**mvp (Major vault protein), Xenopus tropicalis [Q0IIZ9]**

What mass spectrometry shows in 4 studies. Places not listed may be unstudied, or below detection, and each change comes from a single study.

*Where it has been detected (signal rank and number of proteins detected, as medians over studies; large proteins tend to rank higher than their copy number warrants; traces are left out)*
toe tip with claw; #120 of 2100 (1 study)
toe tip; #150 of 2300 (1 study)
back skin; #200 of 2100 (1 study)
embryo; #230 of 1900 (1 study)
stratum corneum; #94 of 290 (1 study)

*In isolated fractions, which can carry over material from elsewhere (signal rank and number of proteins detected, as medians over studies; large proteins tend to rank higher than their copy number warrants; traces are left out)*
skin, stratum corneum; #100 of 1200 (1 study)

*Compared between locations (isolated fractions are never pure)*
Xenopus tropicalis; clawed inner toe tips vs back skin: 1.8x higher (n=3)